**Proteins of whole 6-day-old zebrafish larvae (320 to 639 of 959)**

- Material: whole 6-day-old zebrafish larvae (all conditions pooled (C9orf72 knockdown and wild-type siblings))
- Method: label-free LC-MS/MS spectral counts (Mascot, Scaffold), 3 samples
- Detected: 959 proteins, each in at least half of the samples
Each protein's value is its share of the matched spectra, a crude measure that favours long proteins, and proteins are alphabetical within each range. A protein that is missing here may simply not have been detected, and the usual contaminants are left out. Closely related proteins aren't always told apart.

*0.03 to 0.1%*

| Gene or accession | Name |
| --- | --- |
| AAG00944.1 | chaperonin 10, partial |
| AAG37840.1 |  |
| AAH45463.1 | Proteasome (prosome, macropain) 26S subunit, non-ATPase, 1 |
| AAH53271.1 | Chaperonin containing TCP1, subunit 3 (gamma) |
| AAH55499.1 |  |
| AAH55635.1 | UDP glucuronosyltransferase 1 family a, b |
| AAH56538.1 | Cystathionase (cystathionine gamma-lyase) |
| AAH56583.1 |  |
| AAH59539.1 | Si:rp71-45k5.4 protein, partial |
| AAH66694.1 | Ubiquitin specific protease 5 |
| AAH67143.1 | Pkm2a protein |
| AAH67187.1 | Rbm4.2 protein |
| AAH67631.1 | Si:dkey-16k6.1 protein, partial |
| AAH67637.1 | Cpb1 protein, partial |
| AAH71387.1 | ATPase, H+ transporting, lysosomal, V1 subunit B, member a |
| AAH71505.1 | Ddx39a protein |
| AAH75970.1 | Fabp2 protein |
| AAH76484.1 | ATP citrate lyase |
| AAH78317.1 | Malic enzyme 2, NAD(+)-dependent, mitochondrial |
| AAH83205.1 | Bub3 protein |
| AAH98550.1 | Ribosomal protein L23a |
| AAI00039.1 | Heterogeneous nuclear ribonucleoprotein U |
| AAI16574.1 | X-prolyl aminopeptidase (aminopeptidase P) 1, soluble |
| AAI25959.1 |  |
| AAI52225.1 | Pgam2 protein |
| AAI53456.1 | Khdrbs1 protein |
| AAI54316.1 | Ctsd protein |
| AAI54327.1 | Pyruvate kinase, liver and RBC |
| AAI55631.1 | Dmgdh protein, partial |
| AAI59222.1 | Zgc:73210 protein |
| AAI62706.1 | Itgb1b protein |
| AAI64455.1 | Zgc:110137 protein |
| AAI65267.1 | UNVERIFIED_ORG: zgc:153322 protein |
| AAK71636.1 | protein disulfide isomerase-related protein P5 precursor |
| AAL26325.1 | alcohol dehydrogenase |
| AAM28222.1 | adenylosuccinate synthetase 2 |
| AAO17575.1 | dihydrolipoamide S-acetyltransferase |
| AAT68082.1 | pan-epithelial glycoprotein |
| AAU95538.1 | carbamoyl-phosphate synthetase 2, aspartate transcarbamylase, and dihydroorotase |
| ABW73823.1 | cell adhesion molecule 3 |
| AFB35147.1 | methionine adenosyltransferase II alpha b, partial |
| alcama | CD166 antigen homolog A |
| aldh8a1 | 2-aminomuconic semialdehyde dehydrogenase |
| apex1 | DNA repair nuclease APEX1 |
| cahz | Carbonic anhydrase |
| cavin4a | Caveolae-associated protein 4a |
| CBX83753.1 | unnamed protein product |
| cdh1 | Cadherin-1 |
| cpt2 | Carnitine O-palmitoyltransferase 2, mitochondrial |
| eif3i | Eukaryotic translation initiation factor 3 subunit I |
| gatm | Glycine amidinotransferase, mitochondrial |
| igf2bp1 | Insulin-like growth factor 2 mRNA-binding protein 1 |
| impdh1a/impdh1b | Inosine-5'-monophosphate dehydrogenase 1a |
| krt18 | Keratin, type I cytoskeletal 18 |
| krt8 | Keratin, type II cytoskeletal 8 |
| mao | Amine oxidase [flavin-containing] |
| mylpfb | Myosin regulatory light chain 2, skeletal muscle isoform B |
| NP_001002079.1 | 40S ribosomal protein S13 |
| NP_001002205.1 | dehydrogenase/reductase SDR family member 1 |
| NP_001002355.1 | thimet oligopeptidase |
| NP_001002681.2 | prohibitin 2-like |
| NP_001002683.1 | dipeptidyl peptidase 3 |
| NP_001002754.1 | ras-related C3 botulinum toxin substrate 3 |
| NP_001003447.1 | 60S ribosomal protein L15 |
| NP_001003501.1 | calpain-9 |
| NP_001003843.1 | ATP synthase subunit O, mitochondrial |
| NP_001004571.1 | calpain-3 |
| NP_001004582.1 | chymotrypsin-like |
| NP_001004651.1 | NADH dehydrogenase [ubiquinone] iron-sulfur protein 6, mitochondrial |
| NP_001004682.1 | fatty acid binding protein 4a |
| NP_001005590.1 | serine/threonine-protein phosphatase 2A 65 kDa regulatory subunit A beta isoform |
| NP_001008651.1 | prostaglandin reductase 1 |
| NP_001013519.1 | calpain 2, (m/II) large subunit a |
| NP_001013573.3 | amine oxidase copper containing 2 |
| NP_001017833.1 | inorganic pyrophosphatase |
| NP_001018130.1 | cell division control protein 42 homolog isoform 2 |
| NP_001018589.1 | prolyl endopeptidase |
| NP_001030155.1 | cytoplasmic aconitate hydratase |
| NP_001032791.3 | importin subunit beta-1 |
| NP_001037775.1 | alanine--tRNA ligase, cytoplasmic isoform 1 |
| NP_001038254.1 | NOVA alternative splicing regulator 1 |
| NP_001038425.2 | voltage-dependent calcium channel subunit alpha-2/delta-1 precursor |
| NP_001038667.1 | phosphoribosylformylglycinamidine synthase |
| NP_001070200.1 | 40S ribosomal protein S16 |
| NP_001082894.1 | peroxiredoxin-4 precursor |
| NP_001082906.1 | mitochondrial trifunctional protein, alpha subunit |
| NP_001116729.1 | U5 small nuclear ribonucleoprotein 200 kDa helicase |
| NP_001122009.1 | host cell factor 1 |
| NP_001186119.1 | complement factor H precursor |
| NP_001307463.1 | protein disulfide-isomerase A2 precursor |
| NP_001313413.1 | epiplakin 1 |
| NP_001313615.1 | sarcosine dehydrogenase, mitochondrial |
| NP_001352817.1 | basal cell adhesion molecule isoform 1 precursor |
| NP_571318.1 | complement component c3a, duplicate 2 precursor |
| NP_571746.1 | ATPase Na+/K+ transporting subunit beta 1b |
| NP_694493.1 | fatty acid-binding protein, heart |
| NP_775382.1 | laminin subunit beta-1 precursor |
| NP_878283.1 | antithrombin-III precursor |
| NP_954972.1 | probable serine carboxypeptidase CPVL precursor |
| NP_955880.1 | alpha-actinin-4 |
| NP_956320.1 | 40S ribosomal protein S14 |
| NP_956324.1 | 60S ribosomal protein L27a |
| NP_956341.1 | 60S ribosomal protein L7a |
| NP_956398.1 | heterogeneous nuclear ribonucleoprotein A1b |
| NP_956511.1 | voltage-dependent anion-selective channel protein 2-like |
| NP_956926.1 | cell division control protein 42 homolog isoform 1 |
| NP_957081.1 | guanine nucleotide-binding protein G(o) subunit alpha |
| NP_957328.2 | spermidine synthase |
| NP_957355.1 | 60S ribosomal protein L28 |
| NP_957366.1 | reticulon-3 isoform 1 |
| NP_958454.1 | prohibitin |
| NP_958484.1 | translocon-associated protein subunit alpha precursor |
| NP_958493.1 | profilin 2 |
| NP_991205.1 | uncharacterized protein LOC402939 |
| NP_997783.1 | chymotrypsin B1 precursor |
| NP_997806.1 | proliferation-associated 2G4-like |
| NP_998051.1 | phosphoglucomutase-2 |
| NP_998070.1 | protein disulfide isomerase family A, member 7 precursor |
| NP_998090.1 | propionyl-CoA carboxylase beta chain, mitochondrial |
| NP_998092.1 | methylcrotonoyl-CoA carboxylase beta chain, mitochondrial |
| NP_998184.1 | peptidyl-prolyl cis-trans isomerase B |
| NP_998297.1 | fructose-1,6-bisphosphatase 1b |
| NP_998319.1 | pyruvate dehydrogenase E1 component subunit beta, mitochondrial |
| NP_998436.1 | heterogeneous nuclear ribonucleoprotein U-like protein 1 |
| NP_998467.1 | heterogeneous nuclear ribonucleoprotein A/B |
| NP_998501.1 | cathepsin B precursor |
| NP_998542.1 | 40S ribosomal protein S11 |
| NP_998658.1 | dnaJ homolog subfamily A member 2 |
| NP_999867.1 | ADP/ATP translocase 1 |
| purb | Transcriptional regulator protein Pur-beta |
| tpp1 | Tripeptidyl-peptidase 1 |
| XP_001920098.4 | myosin-9 isoform X1 |
| XP_001920670.3 | NEDD8-conjugating enzyme Ubc12 |
| XP_001922073.6 | envoplakin |
| XP_001923676.2 | alpha-2-macroglobulin-like |
| XP_002660367.2 | tripeptidyl-peptidase 2 isoform X3 |
| XP_005161194.1 | neural cell adhesion molecule 1 isoform X6 |
| XP_005164014.1 | ubiquitin carboxyl-terminal hydrolase 7 isoform X3 |
| XP_005167534.1 | beta-crystallin A2 isoform X1 |
| XP_005171209.1 | profilin-2 isoform X1 |
| XP_009297616.1 | 2',3'-cyclic-nucleotide 3'-phosphodiesterase |
| XP_009299556.1 | moesin isoform X1 |
| XP_021326035.1 | glycogen debranching enzyme-like isoform X1 |
| XP_021326058.1 | obscurin |
| XP_698635.3 | ATP-dependent 6-phosphofructokinase, liver type |
| ybx1 | Y-box-binding protein 1 |
| ywhabb | 14-3-3 protein beta/alpha-B |

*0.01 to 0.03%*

| Id | Name |
| --- | --- |
| AAD53518.1 | proteasome subunit beta 5, partial |
| AAG27060.1 | Na+/K+ ATPase alpha subunit isoform 8 |
| AAH49011.1 | Isocitrate dehydrogenase 3 (NAD+) alpha |
| AAH53263.1 | Cytochrome b5 type A (microsomal) |
| AAH54669.1 | Amylase, alpha 2A |
| AAH55183.1 |  |
| AAH55230.1 | Sept2 protein, partial |
| AAH56751.1 | Solute carrier family 1 (glial high affinity glutamate transporter), member 2 |
| AAH56793.1 | Zinc finger protein 9 |
| AAH59801.1 | Plasminogen |
| AAH64000.1 | Ceruloplasmin |
| AAH65334.1 | Hnrpa0l protein, partial |
| AAH65452.1 | Tnnt3b protein |
| AAH65943.1 | Dlst protein |
| AAH66632.1 | ADP-ribosylation factor 2 |
| AAH66767.1 | Txndc4 protein, partial |
| AAH67561.1 | Capping protein (actin filament) muscle Z-line, alpha 1 |
| AAH71334.1 | NADH dehydrogenase (ubiquinone) 1 alpha subcomplex, 10 |
| AAH71462.1 | Troponin I, skeletal, fast 2a.4 |
| AAH75779.1 | Methylenetetrahydrofolate dehydrogenase (NADP+ dependent) |
| AAH76144.1 | Zgc:110216 protein, partial |
| AAH76217.1 |  |
| AAH78408.1 | 3-oxoacid CoA transferase 1a |
| AAH91470.1 | Si:dkey-38l12.3 protein, partial |
| AAH91662.1 |  |
| AAH91851.1 | Aldh16a1 protein, partial |
| AAH95571.1 | Pgd protein |
| AAH95592.1 | ATP-binding cassette, sub-family E (OABP), member 1 |
| AAH95758.1 | Zgc:136220 protein, partial |
| AAH96883.1 | Si:dkey-276i5.1 protein, partial |
| AAI39503.1 | Sb:cb37 protein, partial |
| AAI39702.1 | MGC163038 protein |
| AAI53487.1 | Npm1 protein |
| AAI53508.1 | Eif4a1b protein |
| AAI54261.1 | Zgc:136930 protein |
| AAI54789.1 | Proteasome (prosome, macropain) 26S subunit, non-ATPase, 13 |
| AAI55148.1 | Capn2b protein |
| AAI55149.1 | Aminopeptidase-like 1 |
| AAI55199.1 | Pepd protein |
| AAI55735.1 | LOC794362 protein |
| AAI62464.1 | Neural adhesion molecule L1.2 |
| AAI63432.1 | Ugdh protein |
| AAI63867.1 | Matn4 protein |
| AAI64257.1 | Zgc:101900 protein |
| AAI64360.1 | Gyg1 protein |
| AAI64507.1 | Zgc:85960 protein |
| AAI64585.1 | Actl6a protein |
| AAI64658.1 | Cpne1 protein |
| AAI65229.1 | Ap2b1 protein |
| AAM19352.1 | aldehyde dehydrogenase 2 precursor |
| AAQ91225.1 | chaperonin containing TCP1, subunit 8 (theta) |
| ache | Acetylcholinesterase |
| anp32a | Acidic leucine-rich nuclear phosphoprotein 32 family member A |
| ap2m1a/ap2m1b | AP-2 complex subunit mu-A |
| apmap | Adipocyte plasma membrane-associated protein |
| BBD12707.1 | lysosomal protective protein precursor |
| caspb | Caspase b |
| cdh2 | Cadherin-2 |
| clptm1 | Putative lipid scramblase CLPTM1 |
| cmpk | UMP-CMP kinase |
| cntn1a | Contactin-1a |
| cyc | Cytochrome c |
| dhdh | Trans-1,2-dihydrobenzene-1,2-diol dehydrogenase |
| fh | Fumarate hydratase, mitochondrial |
| gnb5b | Guanine nucleotide-binding protein subunit beta-5b |
| hsp90a.1 | Heat shock protein HSP 90-alpha 1 |
| igf2bp3 | Insulin-like growth factor 2 mRNA-binding protein 3 |
| klhl31 | Kelch-like protein 31 |
| nit2 | Omega-amidase NIT2 |
| npc2 | NPC intracellular cholesterol transporter 2 |
| NP_001001818.1 | guanine nucleotide-binding protein G(i) subunit alpha-2 |
| NP_001002070.1 | proliferation-associated 2G4, a |
| NP_001002139.1 | 60S ribosomal protein L11 |
| NP_001002155.1 | 60S ribosomal protein L21 |
| NP_001002207.1 | 3-ketoacyl-CoA thiolase, peroxisomal |
| NP_001002217.1 | carboxypeptidase A2 precursor |
| NP_001002566.1 | ras-related protein Rab-10 |
| NP_001002643.1 | solute carrier family 2, facilitated glucose transporter member 3 |
| NP_001003515.1 | hydroxyacyl-coenzyme A dehydrogenase, mitochondrial |
| NP_001003520.1 | peptidyl-prolyl cis-trans isomerase FKBP9 precursor |
| NP_001003742.1 | 4-hydroxyphenylpyruvate dioxygenase |
| NP_001004604.1 |  |
| NP_001006021.1 | aminomethyltransferase, mitochondrial |
| NP_001007769.1 | phenylalanine--tRNA ligase beta subunit |
| NP_001013355.1 | lysosomal acid phosphatase precursor |
| NP_001013468.1 | uncharacterized protein LOC541322 |
| NP_001017737.1 | long-chain fatty acid transport protein 4 |
| NP_001025127.1 | U2 small nuclear RNA auxiliary factor 2a |
| NP_001025299.1 | dynamin-2 |
| NP_001032501.1 | high mobility group protein B2 |
| NP_001032766.1 | 60S ribosomal protein L22 |
| NP_001036210.1 | cytoplasmic dynein 1 heavy chain 1 |
| NP_001070631.1 | brain creatine kinase |
| NP_001076532.2 | calpain-like |
| NP_001093906.1 | 60S acidic ribosomal protein P2 |
| NP_001103930.1 | heterogeneous nuclear ribonucleoprotein D0 |
| NP_001153000.1 | 40S ribosomal protein S27-like |
| NP_001268926.1 | activated RNA polymerase II transcriptional coactivator p15 isoform 1 |
| NP_001278815.1 | apolipoprotein C-I isoform 1 precursor |
| NP_001304681.1 | vinculin b |
| NP_001313377.1 | apolipoprotein C-II precursor |
| NP_001314691.1 | glutathione S-transferase theta 1a |
| NP_001314870.1 | uncharacterized protein LOC100126019 precursor |
| NP_001315318.1 | phosphofructokinase, liver b |
| NP_001315423.1 | heterogeneous nuclear ribonucleoprotein D-like |
| NP_571227.1 | proteasome subunit beta type-6 |
| NP_571457.1 | mitochondrial carrier homolog 2 |
| NP_571745.1 | ATPase Na+/K+ transporting subunit beta 3b |
| NP_571765.1 | sodium/potassium-transporting ATPase subunit alpha-1 |
| NP_571913.1 | ATPase Na+/K+ transporting subunit beta 2b |
| NP_571943.1 | guanine nucleotide-binding protein G(t) subunit alpha-1 |
| NP_942096.1 | creatine kinase U-type, mitochondrial |
| NP_942101.1 | G1 to S phase transition 1, like |
| NP_955871.2 | D-3-phosphoglycerate dehydrogenase |
| NP_956063.1 | hsc70-interacting protein |
| NP_956165.1 | S-adenosylmethionine synthase isoform type-1 |
| NP_956258.1 | recoverin 2 |
| NP_956306.1 | coactosin-like protein |
| NP_956313.1 | trifunctional enzyme subunit beta, mitochondrial |
| NP_956406.1 | protein-arginine deiminase type-2 |
| NP_956483.1 | NADH-cytochrome b5 reductase 1 |
| NP_957270.2 | pre-mRNA-processing-splicing factor 8 |
| NP_957454.1 | 3-hydroxyisobutyrate dehydrogenase, mitochondrial |
| NP_958500.1 | actin-related protein 2/3 complex subunit 1A |
| NP_958862.1 | ras-related protein Rab-2A |
| NP_958866.1 | dolichyl-diphosphooligosaccharide--protein glycosyltransferase subunit STT3A |
| NP_958867.1 | coatomer subunit delta |
| NP_958894.1 | chloride intracellular channel protein 4 |
| NP_973722.1 | archain 1b |
| NP_996660.1 | sialic acid synthase |
| NP_997741.1 | glutamate dehydrogenase 1a |
| NP_997770.1 | 14-3-3 protein epsilon |
| NP_997841.1 | glutathione S-transferase mu, tandem duplicate 1 |
| NP_997855.1 | phospholipase A-2-activating protein |
| NP_997939.1 | fibrinogen beta chain precursor |
| NP_998011.1 | hemoglobin beta embryonic-2 |
| NP_998094.1 | persulfide dioxygenase ETHE1, mitochondrial |
| NP_998181.1 | thioredoxin domain-containing protein 5 |
| NP_998249.1 | ubiquitin carboxyl-terminal hydrolase isozyme L5 |
| NP_998329.1 | 14-3-3 protein eta |
| NP_998482.1 | uncharacterized protein LOC406277 |
| NP_998500.1 | protein SEC13 homolog |
| NP_998548.1 | heterogeneous nuclear ribonucleoprotein L2 |
| NP_998804.1 | non-muscle cofilin 1 |
| NP_999918.1 | glycerol-3-phosphate dehydrogenase |
| parp1 | Poly [ADP-ribose] polymerase 1 |
| pcna | Proliferating cell nuclear antigen |
| rbbp7 | Histone-binding protein RBBP7 |
| rgn | Regucalcin |
| rnmt | mRNA cap guanine-N(7) methyltransferase |
| rpl10 | Large ribosomal subunit protein uL16 |
| rpl24 | Large ribosomal subunit protein eL24 |
| sae1 | SUMO-activating enzyme subunit 1 |
| stm | Protein starmaker |
| tpi1a | Triosephosphate isomerase A |
| uox | Uricase |
| XP_002665524.2 | carcinoembryonic antigen-related cell adhesion molecule 5 isoform X1 |
| XP_002666982.1 | filamin-C isoform X1 |
| XP_002667606.3 | nuclear pore membrane glycoprotein 210 |
| XP_002667823.1 | Golgi-associated plant pathogenesis-related protein 1 |
| XP_005157648.1 | uncharacterized protein LOC791218 isoform X1 |
| XP_005160324.1 | uncharacterized protein wu:fc21g02 isoform X1 |
| XP_005164119.1 | AP-2 complex subunit alpha-2 isoform X2 |
| XP_005169019.1 | 26S protease regulatory subunit 6A isoform X1 |
| XP_005171383.1 | nardilysin |
| XP_009299911.1 | lysosome membrane protein 2 |
| XP_017207164.1 | heat shock 70 kDa protein 12A isoform X1 |
| XP_021323875.1 | collagen alpha-1(XIV) chain |
| XP_021325991.1 | V-type proton ATPase catalytic subunit A |
| XP_021326915.1 | uncharacterized protein LOC100330916 isoform X2 |
| XP_021329260.1 | glucose-6-phosphate 1-dehydrogenase isoform X1 |
| XP_021333753.1 | 5,6-dihydroxyindole-2-carboxylic acid oxidase isoform X1 |
| XP_696748.4 | asparagine--tRNA ligase, cytoplasmic |